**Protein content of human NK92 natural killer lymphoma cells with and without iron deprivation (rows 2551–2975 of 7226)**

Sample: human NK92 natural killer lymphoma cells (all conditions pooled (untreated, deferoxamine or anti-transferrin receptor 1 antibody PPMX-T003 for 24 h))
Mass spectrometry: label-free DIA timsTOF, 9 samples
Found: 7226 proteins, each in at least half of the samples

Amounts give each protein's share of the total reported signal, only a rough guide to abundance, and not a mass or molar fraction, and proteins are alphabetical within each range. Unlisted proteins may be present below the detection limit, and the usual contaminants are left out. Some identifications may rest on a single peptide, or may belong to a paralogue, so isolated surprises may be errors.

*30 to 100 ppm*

| gene | protein name |
| --- | --- |
| ACBD3 | Golgi resident protein GCP60 |
| ACP1 | Low molecular weight phosphotyrosine protein phosphatase |
| ACSF3 | Malonate--CoA ligase ACSF3, mitochondrial |
| ACSL1 | Long-chain-fatty-acid--CoA ligase 1 |
| ADD3 | Gamma-adducin |
| ADPGK | ADP-dependent glucokinase |
| ADPRS | ADP-ribosylhydrolase ARH3 |
| AFG2B | ATPase family gene 2 protein homolog B |
| AGFG2 | Arf-GAP domain and FG repeat-containing protein 2 |
| AKAP13 | A-kinase anchor protein 13 |
| AKT2 | RAC-beta serine/threonine-protein kinase |
| ALG2 | Alpha-1,3/1,6-mannosyltransferase ALG2 |
| AMPD3 | AMP deaminase 3 |
| ANAPC1 | Anaphase-promoting complex subunit 1 |
| ANAPC5 | Anaphase-promoting complex subunit 5 |
| ANAPC7 | Anaphase-promoting complex subunit 7 |
| ANKH | Mineralization regulator ANKH |
| AP1G2 | AP-1 complex subunit gamma-like 2 |
| APOBR | Apolipoprotein B receptor |
| ARFGAP2 | ADP-ribosylation factor GTPase-activating protein 2 |
| ARFGEF1 | Brefeldin A-inhibited guanine nucleotide-exchange protein 1 |
| ARFGEF2 | Brefeldin A-inhibited guanine nucleotide-exchange protein 2 |
| ARID1A | AT-rich interactive domain-containing protein 1A |
| ARID1B | AT-rich interactive domain-containing protein 1B |
| ARK2N | Protein ARK2N |
| ARMC10 | Armadillo repeat-containing protein 10 |
| ARMH3 | Armadillo-like helical domain-containing protein 3 |
| ARMT1 | Damage-control phosphatase ARMT1 |
| ATG3 | Ubiquitin-like-conjugating enzyme ATG3 |
| ATL3 | Atlastin-3 |
| ATP6V1D | V-type proton ATPase subunit D |
| ATP6V1E1 | V-type proton ATPase subunit E 1 |
| ATR | Serine/threonine-protein kinase ATR |
| B3GAT3 | Galactosylgalactosylxylosylprotein 3-beta-glucuronosyltransferase 3 |
| B3KNB2 | IkappaB kinase complex-associated protein |
| B7Z6I3 | DNA ligase |
| BAG1 | BAG family molecular chaperone regulator 1 |
| BCAP29 | B-cell receptor-associated protein 29 |
| BIRC6 | Baculoviral IAP repeat containing 6 |
| BRCC3 | Lys-63-specific deubiquitinase BRCC36 |
| BRD4 | Bromodomain-containing protein 4 |
| CARM1 | Histone-arginine methyltransferase CARM1 |
| CASP1 | Caspase-1 |
| CCDC43 | Coiled-coil domain-containing protein 43 |
| CCDC51 | Mitochondrial potassium channel |
| CCNB2 | G2/mitotic-specific cyclin-B2 |
| CD37 | Leukocyte antigen CD37 |
| CD96 | T-cell surface protein tactile |
| CDC123 | Translation initiation factor eIF2 assembly protein |
| CDC16 | Cell division cycle protein 16 homolog |
| CDK7 | Cyclin-dependent kinase 7 |
| CDKAL1 | Threonylcarbamoyladenosine tRNA methylthiotransferase |
| CDKN2C | Cyclin-dependent kinase 4 inhibitor C |
| CEMIP2 | Cell surface hyaluronidase CEMIP2 |
| CEP350 | Centrosome-associated protein 350 |
| CFAP58 | Cilia- and flagella-associated protein 58 |
| CFB | Complement factor B |
| CGGBP1 | CGG triplet repeat-binding protein 1 |
| CHAC2 | Glutathione-specific gamma-glutamylcyclotransferase 2 |
| CHKA | Choline kinase alpha |
| CHMP5 | Charged multivesicular body protein 5 |
| CHRAC1 | Chromatin accessibility complex protein 1 |
| CLIC6 | Chloride intracellular channel protein 6 |
| CLINT1 | Clathrin interactor 1 isoform 2 |
| CLN6 | Ceroid-lipofuscinosis neuronal protein 6 |
| CLTA | Clathrin light chain A |
| CMPK2 | UMP-CMP kinase 2, mitochondrial |
| CMSS1 | Protein CMSS1 |
| CMTR1 | Cap-specific mRNA (nucleoside-2'-O-)-methyltransferase 1 |
| CNOT10 | CCR4-NOT transcription complex subunit 10 |
| COG2 | Conserved oligomeric Golgi complex subunit 2 |
| COG5 | Conserved oligomeric Golgi complex subunit 5 |
| COMMD4 | COMM domain-containing protein 4 |
| COMMD8 | COMM domain-containing protein 8 |
| COQ5 | 2-methoxy-6-polyprenyl-1,4-benzoquinol methylase, mitochondrial |
| COX18 | Cytochrome c oxidase assembly protein COX18, mitochondrial |
| COX5A | Cytochrome c oxidase subunit 5A, mitochondrial |
| CROT | Peroxisomal carnitine O-octanoyltransferase |
| CTDP1 | RNA polymerase II subunit A C-terminal domain phosphatase |
| CTSA | Lysosomal protective protein |
| CUL2 | Cullin-2 |
| CUTC | Copper homeostasis protein cutC homolog |
| CWC15 | Spliceosome-associated protein CWC15 homolog |
| CYTH4 | Cytohesin-4 |
| DARS2 | Aspartate--tRNA ligase, mitochondrial |
| DCAF11 | DDB1- and CUL4-associated factor 11 |
| DCK | Deoxycytidine kinase |
| DCP1A | mRNA-decapping enzyme 1A |
| DDX23 | Probable ATP-dependent RNA helicase DDX23 |
| DENND1C | DENN domain-containing protein 1C |
| DHODH | Dihydroorotate dehydrogenase (quinone), mitochondrial |
| DHRS7 | Dehydrogenase/reductase SDR family member 7 |
| DIP2B | Disco-interacting protein 2 homolog B |
| DKFZp686A1765 | Tumor protein D52-like 2, isoform CRA_f |
| DKFZp686E2459 | RNA-binding protein 10 |
| DNA2 | DNA replication ATP-dependent helicase/nuclease DNA2 |
| DNAJC10 | DnaJ homolog subfamily C member 10 |
| DNAJC17 | DnaJ homolog subfamily C member 17 |
| DNAJC3 | DnaJ homolog subfamily C member 3 |
| DNAJC5 | DnaJ homolog subfamily C member 5 |
| DNTTIP1 | Deoxynucleotidyltransferase terminal-interacting protein 1 |
| DPF2 | Zinc finger protein ubi-d4 |
| DPH5 | Diphthine methyl ester synthase |
| DPM3 | Dolichol-phosphate mannosyltransferase subunit 3 |
| DUS3L | tRNA-dihydrouridine(47) synthase [NAD(P)(+)]-like |
| DUSP11 | RNA/RNP complex-1-interacting phosphatase |
| DYNC1LI2 | Cytoplasmic dynein 1 light intermediate chain 2 |
| E5KLL9 | Dynamin-like GTPase OPA1, mitochondrial |
| EARS2 | Nondiscriminating glutamyl-tRNA synthetase EARS2, mitochondrial |
| EBNA1BP2 | Probable rRNA-processing protein EBP2 |
| ECE1 | Endothelin-converting enzyme 1 |
| EDARADD | phosphopyruvate hydratase |
| EHMT2 | Histone-lysine N-methyltransferase EHMT2 |
| ELOVL1 | Very long chain fatty acid elongase 1 |
| EMC2 | ER membrane protein complex subunit 2 |
| EOMES | Eomesodermin homolog |
| EPB41 | Protein 4.1 |
| EPS15L1 | Epidermal growth factor receptor pathway substrate 15 like 1 |
| ETNK1 | Ethanolamine kinase 1 |
| EXOC4 | Exocyst complex component 4 |
| EYA3 | Protein phosphatase EYA3 |
| EZH2 | Histone-lysine N-methyltransferase EZH2 |
| FAHD2A | Oxaloacetate tautomerase FAHD2A, mitochondrial |
| FAM32A | Protein FAM32A |
| FAM50A | Protein FAM50A |
| FANCD2 | Fanconi anemia group D2 protein |
| FAR1 | Fatty acyl-CoA reductase 1 |
| FDXR | NADPH:adrenodoxin oxidoreductase, mitochondrial |
| FKBP15 | FK506-binding protein 15 |
| FKBP1A | Peptidyl-prolyl cis-trans isomerase FKBP1A |
| FLAD1 | FAD synthase |
| FLI1 | Friend leukemia integration 1 transcription factor |
| FLJ00293 | FLJ00293 protein |
| FMR1 | Fragile X messenger ribonucleoprotein 1 |
| FNBP1 | Formin-binding protein 1 |
| FOCAD | Focadhesin |
| FTH1 | Ferritin heavy chain |
| GADD45GIP1 | Large ribosomal subunit protein mL64 |
| GAK | Cyclin-G-associated kinase |
| GATAD2B | Transcriptional repressor p66-beta |
| GFM2 | Ribosome-releasing factor 2, mitochondrial |
| GFUS | GDP-L-fucose synthase |
| GIMAP8 | GTPase IMAP family member 8 |
| GLE1 | mRNA export factor GLE1 |
| GM2A | Ganglioside GM2 activator |
| GMPPA | Mannose-1-phosphate guanylyltransferase regulatory subunit alpha |
| GOLGA2 | Golgin subfamily A member 2 |
| GOLGA7 | Golgin subfamily A member 7 |
| GOLPH3L | Golgi phosphoprotein 3-like |
| GOSR1 | Golgi SNAP receptor complex member 1 |
| GOSR2 | Golgi SNAP receptor complex member 2 |
| GPATCH1 | G patch domain-containing protein 1 |
| GPR15 | G-protein coupled receptor 15 |
| GSTCD | Glutathione S-transferase C-terminal domain-containing protein |
| GTF2E2 | Transcription initiation factor IIE subunit beta |
| GTF2H1 | General transcription factor IIH subunit 1 |
| GTF2H2C | General transcription factor IIH subunit 2-like protein |
| GTF3C3 | General transcription factor 3C polypeptide 3 |
| GTPBP10 | GTP-binding protein 10 |
| GUSB | Beta-glucuronidase |
| HARS2 | Histidine--tRNA ligase, mitochondrial |
| HDAC7 | Histone deacetylase 7 |
| HDHD5 | Haloacid dehalogenase-like hydrolase domain-containing 5 |
| HEATR5B | HEAT repeat-containing protein 5B |
| HEATR6 | HEAT repeat-containing protein 6 |
| HS2ST1 | Heparan sulfate 2-O-sulfotransferase 1 |
| HSD17B7 | 3-keto-steroid reductase/17-beta-hydroxysteroid dehydrogenase 7 |
| HTATSF1 | 17S U2 SnRNP complex component HTATSF1 |
| HTT | Huntingtin |
| IAH1 | Isoamyl acetate-hydrolyzing esterase 1 homolog |
| IARS2 | Isoleucine--tRNA ligase, mitochondrial |
| IER3IP1 | Immediate early response 3-interacting protein 1 |
| IFT56 | Intraflagellar transport protein 56 |
| ILK | Scaffold protein ILK |
| ILVBL | 2-hydroxyacyl-CoA lyase 2 |
| IMP4 | U3 small nucleolar ribonucleoprotein protein IMP4 |
| ING5 | Inhibitor of growth protein 5 |
| INTS3 | Integrator complex subunit 3 |
| INTS5 | Integrator complex subunit 5 |
| INTS9 | Integrator complex subunit 9 |
| IREB2 | Iron-responsive element-binding protein 2 |
| IRF2BP1 | Interferon regulatory factor 2-binding protein 1 |
| IRF8 | Interferon regulatory factor 8 |
| IST1 | IST1 homolog |
| JAGN1 | Protein jagunal homolog 1 |
| JMJD6 | Bifunctional arginine demethylase and lysyl-hydroxylase JMJD6 |
| KCTD10 | BTB/POZ domain-containing adapter for CUL3-mediated RhoA degradation protein 3 |
| KCTD5 | BTB/POZ domain-containing protein KCTD5 |
| KGD4 | Alpha-ketoglutarate dehydrogenase component 4 |
| KIDINS220 | Kinase D-interacting substrate of 220 kDa |
| KIF21B | Kinesin-like protein KIF21B |
| KMT2A | Histone-lysine N-methyltransferase 2A |
| LCMT1 | Leucine carboxyl methyltransferase 1 |
| LDB1 | LIM domain-binding protein 1 |
| LIMK2 | Protein phosphatase 1 regulatory subunit 14 |
| LIMS1 | LIM and senescent cell antigen-like-containing domain protein 1 |
| LRIF1 | Ligand-dependent nuclear receptor-interacting factor 1 |
| LRRC41 | Leucine-rich repeat-containing protein 41 |
| LSG1 | Large subunit GTPase 1 homolog |
| LTB | Lymphotoxin-beta |
| LZIC | Protein LZIC |
| MAP4K1 | Mitogen-activated protein kinase kinase kinase kinase 1 |
| MAPKAPK3 | MAP kinase-activated protein kinase 3 |
| MAVS | Mitochondrial antiviral-signaling protein |
| MBD1 | Methyl-CpG-binding domain protein 1 |
| MBNL1 | Muscleblind-like protein 1 |
| MED28 | Mediator of RNA polymerase II transcription subunit 28 |
| MED30 | Mediator of RNA polymerase II transcription subunit 30 |
| METTL1 | tRNA (guanine-N(7)-)-methyltransferase |
| MFF | Mitochondrial fission factor |
| MGST3 | Glutathione S-transferase 3, mitochondrial |
| MINPP1 | Multiple inositol polyphosphate phosphatase 1 |
| MON2 | Protein MON2 homolog |
| MORF4L1 | Mortality factor 4-like protein 1 |
| MPHOSPH8 | M-phase phosphoprotein 8 |
| MRM1 | rRNA methyltransferase 1, mitochondrial |
| MRPL38 | Large ribosomal subunit protein mL38 |
| MRPS2 | Small ribosomal subunit protein uS2m |
| MTCH1 | Mitochondrial carrier homolog 1 |
| MTFP1 | Mitochondrial fission process protein 1 |
| MTMR10 | Myotubularin-related protein 10 |
| MTRR | Methionine synthase reductase |
| MYO6 | Unconventional myosin-VI |
| MZB1 | Marginal zone B- and B1-cell-specific protein |
| N4BP1 | NEDD4-binding protein 1 |
| NAA10 | N-alpha-acetyltransferase 10 |
| NBAS | NBAS subunit of NRZ tethering complex |
| NCEH1 | Neutral cholesterol ester hydrolase 1 |
| NCKAP1L | Nck-associated protein 1-like |
| NCKIPSD | NCK-interacting protein with SH3 domain |
| NCSTN | Nicastrin |
| NDUFB11 | NADH dehydrogenase [ubiquinone] 1 beta subcomplex subunit 11, mitochondrial |
| NDUFB5 | NADH dehydrogenase [ubiquinone] 1 beta subcomplex subunit 5, mitochondrial |
| NDUFS2 | NADH dehydrogenase [ubiquinone] iron-sulfur protein 2, mitochondrial |
| NECAP2 | Adaptin ear-binding coat-associated protein 2 |
| NEK7 | Serine/threonine-protein kinase Nek7 |
| NELFE | Negative elongation factor E |
| NEMF | Ribosome quality control complex subunit NEMF |
| NEPRO | Nucleolus and neural progenitor protein |
| NISCH | Nischarin |
| NSD2 | Histone-lysine N-methyltransferase NSD2 |
| NSMAF | Protein FAN |
| NTPCR | Cancer-related nucleoside-triphosphatase |
| NUDT1 | Oxidized purine nucleoside triphosphate hydrolase |
| NUP107 | Nuclear pore complex protein Nup107 |
| NUP58 | Nucleoporin p58/p45 |
| OSBPL3 | Oxysterol-binding protein-related protein 3 |
| OTULIN | Ubiquitin thioesterase otulin |
| PAF1 | RNA polymerase II-associated factor 1 homolog |
| PAFAH1B3 | Platelet-activating factor acetylhydrolase IB subunit alpha1 |
| PBDC1 | Protein PBDC1 |
| PDLIM2 | PDZ and LIM domain protein 2 |
| PDP1 | [Pyruvate dehydrogenase [acetyl-transferring]]-phosphatase 1, mitochondrial |
| PFDN4 | Prefoldin subunit 4 |
| PHF10 | PHD finger protein 10 |
| PI4K2B | Phosphatidylinositol 4-kinase type 2-beta |
| PI4KA | Phosphatidylinositol 4-kinase alpha |
| PIP4K2A | Phosphatidylinositol 5-phosphate 4-kinase type-2 alpha |
| PIP4K2C | Phosphatidylinositol 5-phosphate 4-kinase type-2 gamma |
| PLCB2 | 1-phosphatidylinositol 4,5-bisphosphate phosphodiesterase beta-2 |
| PLCG1 | 1-phosphatidylinositol 4,5-bisphosphate phosphodiesterase gamma-1 |
| PLK1 | Serine/threonine-protein kinase PLK1 |
| PM20D2 | Xaa-Arg dipeptidase |
| PNPT1 | Polyribonucleotide nucleotidyltransferase 1, mitochondrial |
| POFUT1 | GDP-fucose protein O-fucosyltransferase 1 |
| POGZ | Pogo transposable element with ZNF domain |
| POLA1 | DNA polymerase alpha catalytic subunit |
| POLE | DNA polymerase epsilon catalytic subunit A |
| POLR2A | DNA-directed RNA polymerase II subunit RPB1 |
| POLR3C | DNA-directed RNA polymerase III subunit RPC3 |
| POMP | Proteasome maturation protein |
| POP4 | Ribonuclease P protein subunit p29 |
| PPIL4 | Peptidyl-prolyl cis-trans isomerase-like 4 |
| PPIP5K2 | Inositol hexakisphosphate and diphosphoinositol-pentakisphosphate kinase |
| PPP4C | Serine/threonine-protein phosphatase 4 catalytic subunit |
| PPP4R2 | Serine/threonine-protein phosphatase 4 regulatory subunit 2 |
| PRDM8 | PR domain zinc finger protein 8 |
| PRELID3B | PRELI domain containing protein 3B |
| PRKAA1 | 5'-AMP-activated protein kinase catalytic subunit alpha-1 |
| PRKAR2A | cAMP-dependent protein kinase type II-alpha regulatory subunit |
| PRR3 | Proline-rich protein 3 |
| PSD4 | PH and SEC7 domain-containing protein 4 |
| PSMG2 | Proteasome assembly chaperone 2 |
| PTPMT1 | Phosphatidylglycerophosphatase and protein-tyrosine phosphatase 1 |
| PUM2 | PUM2 protein |
| PURA | Transcriptional activator protein Pur-alpha |
| PYCR2 | Pyrroline-5-carboxylate reductase 2 |
| PYHIN1 | Pyrin and HIN domain-containing protein 1 |
| Q71V34 | Cytokine-inducible SH2-containing protein |
| Q9NWG8 | cDNA FLJ10035 fis, clone HEMBA1000919 |
| Q9P1N8 | PRO0868 |
| QPCTL | Glutaminyl-peptide cyclotransferase-like protein |
| QRICH1 | Transcriptional regulator QRICH1 |
| QRSL1 | Glutamyl-tRNA(Gln) amidotransferase subunit A, mitochondrial |
| QSOX2 | Sulfhydryl oxidase 2 |
| RAB3GAP2 | Rab3 GTPase-activating protein non-catalytic subunit |
| RAB6A | RAB6A protein |
| RABGGTB | Geranylgeranyl transferase type-2 subunit beta |
| RAD51 | DNA repair protein RAD51 homolog 1 |
| RANBP3 | Ran-binding protein 3 |
| RANBP9 | Ran-binding protein 9 |
| RAP1GDS1 | Rap1 GTPase-GDP dissociation stimulator 1 |
| RBM12B | RNA-binding protein 12B |
| RBM27 | RNA-binding protein 27 |
| RBM28 | RNA-binding protein 28 |
| RELA | Transcription factor p65 |
| RINT1 | RAD50-interacting protein 1 |
| RIPK1 | Receptor-interacting serine/threonine-protein kinase 1 |
| RMDN1 | Regulator of microtubule dynamics protein 1 |
| RMDN3 | Regulator of microtubule dynamics protein 3 |
| RNASEL | 2-5A-dependent ribonuclease |
| RNF113A | E3 ubiquitin-protein ligase RNF113A |
| RNF138 | E3 ubiquitin-protein ligase RNF138 |
| RNF20 | E3 ubiquitin-protein ligase BRE1A |
| ROCK1 | Rho-associated protein kinase 1 |
| RPAP3 | RNA polymerase II-associated protein 3 |
| RPL26L1 | Ribosomal protein uL24-like |
| RPL29 | Large ribosomal subunit protein eL29 |
| RPL38 | Large ribosomal subunit protein eL38 |
| RPLP0P6 | Putative ribosomal protein uL10-like |
| RPP25L | Ribonuclease P protein subunit p25-like protein |
| RPP38 | Ribonuclease P protein subunit p38 |
| RPUSD2 | Pseudouridylate synthase RPUSD2 |
| RPUSD3 | Mitochondrial mRNA pseudouridine synthase RPUSD3 |
| RRBP1 | Ribosome-binding protein 1 |
| RSBN1L | Lysine-specific demethylase RSBN1L |
| SAMSN1 | SAM domain, SH3 domain and nuclear localization signals 1 |
| SCAMP2 | Secretory carrier-associated membrane protein 2 |
| SCAP | Sterol regulatory element-binding protein cleavage-activating protein |
| SCFD2 | Sec1 family domain-containing protein 2 |
| SDF2 | Stromal cell-derived factor 2 |
| SDHAF2 | Succinate dehydrogenase assembly factor 2, mitochondrial |
| SEC24A | Protein transport protein Sec24A |
| SEL1L | Protein sel-1 homolog 1 |
| SELENOO | Protein adenylyltransferase SelO, mitochondrial |
| SH2D3C | SH2 domain-containing protein 3C |
| SHMT1 | Serine hydroxymethyltransferase, cytosolic |
| SKA1 | SKA complex subunit 1 |
| SLC39A14 | Metal cation symporter ZIP14 |
| SLC39A6 | Zinc transporter ZIP6 |
| SLC4A1AP | Kanadaptin |
| SLK | STE20-like serine/threonine-protein kinase |
| SMARCA4 | SWI/SNF-related matrix-associated actin-dependent regulator of chromatin subfamily A member 4 |
| SMARCE1 | SWI/SNF-related matrix-associated actin-dependent regulator of chromatin subfamily E member 1 |
| SMCHD1 | Structural maintenance of chromosomes flexible hinge domain-containing protein 1 |
| SMG8 | Nonsense-mediated mRNA decay factor SMG8 |
| SMIM12 | Small integral membrane protein 12 |
| SMYD3 | Histone-lysine N-methyltransferase SMYD3 |
| SNRPF | Small nuclear ribonucleoprotein F |
| SNW1 | SNW domain-containing protein 1 |
| SNX27 | Sorting nexin-27 |
| SPAG9 | C-Jun-amino-terminal kinase-interacting protein 4 |
| SPCS3 | Signal peptidase complex subunit 3 |
| SRR | Serine racemase |
| SSU72 | RNA polymerase II subunit A C-terminal domain phosphatase SSU72 |
| STK17B | Serine/threonine-protein kinase 17B |
| STK38 | Serine/threonine-protein kinase 38 |
| STUB1 | E3 ubiquitin-protein ligase CHIP |
| STX4 | Syntaxin-4 |
| STX5 | Syntaxin-5 |
| STX8 | Syntaxin-8 |
| SUGP1 | SURP and G-patch domain-containing protein 1 |
| SYNRG | Synergin gamma |
| SYVN1 | E3 ubiquitin-protein ligase synoviolin |
| TACO1 | Translational activator of cytochrome c oxidase 1 |
| TAF10 | Transcription initiation factor TFIID subunit 10 |
| TAF15 | TATA-binding protein-associated factor 2N |
| TBPL1 | TATA box-binding protein-like 1 |
| TBX21 | T-box transcription factor TBX21 |
| TDP1 | Tyrosyl-DNA phosphodiesterase 1 |
| TEX30 | Testis-expressed protein 30 |
| TFAP4 | Transcription factor AP-4 |
| TFDP1 | Transcription factor Dp-1 |
| THUMPD3 | tRNA (guanine(6)-N(2))-methyltransferase THUMP3 |
| TIMM10 | Mitochondrial import inner membrane translocase subunit Tim10 |
| TIMM13 | Mitochondrial import inner membrane translocase subunit Tim13 |
| TMA16 | Translation machinery-associated protein 16 |
| TMCO4 | Transmembrane and coiled-coil domain-containing protein 4 |
| TMEM259 | Membralin |
| TMEM41B | Transmembrane protein 41B |
| TMEM43 | Transmembrane protein 43 |
| TMSB10 | Thymosin beta-10 |
| TPMT | Thiopurine S-methyltransferase |
| TRAFD1 | TRAF-type zinc finger domain-containing protein 1 |
| TRIM33 | E3 ubiquitin-protein ligase TRIM33 |
| TRIM56 | E3 ubiquitin-protein ligase TRIM56 |
| TRIP13 | Pachytene checkpoint protein 2 homolog |
| TRMT11 | tRNA (guanine(10)-N(2))-methyltransferase TRMT11 |
| TRMT1L | tRNA (guanine(27)-N(2))-dimethyltransferase |
| TSG101 | Tumor susceptibility gene 101 protein |
| TSPAN14 | Tetraspanin-14 |
| TSPYL2 | Testis-specific Y-encoded-like protein 2 |
| TTK | Dual specificity protein kinase TTK |
| TUBB2C | TUBB2C protein |
| TXLNG | Gamma-taxilin |
| TXNDC12 | Thioredoxin domain-containing protein 12 |
| TXNIP | Thioredoxin-interacting protein |
| UBE2G2 | Ubiquitin-conjugating enzyme E2 G2 |
| UBE2T | Ubiquitin-conjugating enzyme E2 T |
| UBE3A | Ubiquitin-protein ligase E3A |
| UBE3C | Ubiquitin-protein ligase E3C |
| UBL5 | Ubiquitin-like protein 5 |
| UBQLN1 | Ubiquilin-1 |
| UBXN7 | UBX domain-containing protein 7 |
| UQCC2 | Ubiquinol-cytochrome c reductase complex assembly factor 2 |
| UQCRH | Cytochrome b-c1 complex subunit 6, mitochondrial |
| UROD | Uroporphyrinogen decarboxylase |
| USP19 | ubiquitinyl hydrolase 1 |
| USP47 | Ubiquitin carboxyl-terminal hydrolase 47 |
| VIPAS39 | Spermatogenesis-defective protein 39 homolog |
| VPS50 | Syndetin |
| VWA8 | von Willebrand factor A domain-containing protein 8 |
| WBP2 | WW domain-binding protein 2 |
| WDR26 | WD repeat-containing protein 26 |
| WDR43 | WD repeat-containing protein 43 |
| XPO6 | Exportin-6 |
| YME1L1 | ATP-dependent zinc metalloprotease YME1L1 |
| ZC3H14 | Zinc finger CCCH domain-containing protein 14 |
| ZC3H7B | Zinc finger CCCH domain-containing protein 7B |
| ZFR | Zinc finger RNA-binding protein |
| ZNF22 | Zinc finger protein 22 |
| ZNF24 | Zinc finger protein 24 |
| ZNF281 | Zinc finger protein 281 |
| ZNG1B | Zinc-regulated GTPase metalloprotein activator 1B |
| ZRANB2 | Zinc finger Ran-binding domain-containing protein 2 |